PC 18:1_14:1

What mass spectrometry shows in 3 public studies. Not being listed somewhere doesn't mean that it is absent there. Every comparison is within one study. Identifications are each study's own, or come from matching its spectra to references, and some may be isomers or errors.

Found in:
MIA PaCa-2 cells (Homo sapiens); 1 study
bone marrow-derived macrophages (Mus musculus); 1 study
white adipose tissue (Myotis lucifugus); 1 study

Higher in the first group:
bone marrow-derived macrophages from male C57BL/6J mice; TLR2 ligand (48 h) vs untreated: quantified only in TLR2 (n=4)
bone marrow-derived macrophages from male C57BL/6J mice; TLR7 ligand (48 h) vs untreated: quantified only in TLR7 (n=4)
bone marrow-derived macrophages from male C57BL/6J mice; TLR9 ligand (48 h) vs untreated: quantified only in TLR9 (n=4)
bone marrow-derived macrophages differentiated in culture from C57BL/6J mice; TLR2 ligand (24 h) vs untreated: 2-fold (n=4)
bone marrow-derived macrophages differentiated in culture from C57BL/6J mice; TLR7 ligand (24 h) vs untreated: 2.5-fold (n=4)
bone marrow-derived macrophages differentiated in culture from C57BL/6J mice; TLR9 ligand (24 h) vs untreated: 2.2-fold (n=4)
bone marrow-derived macrophages differentiated in culture from C57BL/6J mice; TLR2 ligand (48 h) vs untreated: 4.9-fold (n=4); this study has 2 more such comparisons
bone marrow-derived macrophages from C57BL/6J mice; TLR2 ligand (48 h) vs untreated, wild type: 4-fold (n=4)
bone marrow-derived macrophages from C57BL/6J mice; TLR4 ligand (48 h) vs untreated, wild type: 1.9-fold (n=4)
bone marrow-derived macrophages from C57BL/6J mice; TLR2 ligand (48 h) vs untreated, TRIF knockout: quantified only in TRIFKO TLR2 (n=4)
bone marrow-derived macrophages from C57BL/6J mice; TLR3 ligand (48 h) vs untreated, TRIF knockout: quantified only in TRIFKO TLR3 (n=4)
bone marrow-derived macrophages from C57BL/6J mice; TLR2 ligand (48 h) vs untreated: 4.8-fold (n=4)
bone marrow-derived macrophages from C57BL/6J mice; TLR3 ligand (48 h) vs untreated: 1.8-fold (n=4)
bone marrow-derived macrophages from C57BL/6J mice; TLR4 ligand (48 h) vs untreated: 2.3-fold (n=4)
bone marrow-derived macrophages from C57BL/6J mice; TLR7 ligand (48 h) vs untreated: 6.7-fold (n=4); this study has 2 more such comparisons
bone marrow-derived macrophages from C57BL/6J mice, IFNAR knockout; interferon-gamma vs untreated, in IFNAR knockout cells: 4.1-fold (n=4)
bone marrow-derived macrophages from C57BL/6J mice, IFNAR knockout; TLR4 ligand vs untreated, in IFNAR knockout cells: 4.7-fold (n=4)

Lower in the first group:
bone marrow-derived macrophages differentiated in culture from C57BL/6J mice; TLR3 ligand (24 h) vs untreated: 1.5-fold (n=4)